## Trypanosoma cruzi Tc00.1047053509695.200 T-complex protein 1 subunit delta [Q4DTP9]

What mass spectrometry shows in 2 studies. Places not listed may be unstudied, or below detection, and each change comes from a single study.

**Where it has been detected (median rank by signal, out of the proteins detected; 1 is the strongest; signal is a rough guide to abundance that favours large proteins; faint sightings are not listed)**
amastigotes  no. 170 of 4700 (1 study)
epimastigotes  no. 310 of 7500 (1 study)
trypomastigotes  no. 250 of 3400 (1 study)
cultured cells  no. 300 of 1900 (1 study)
cultured cells  no. 310 of 1900 (1 study)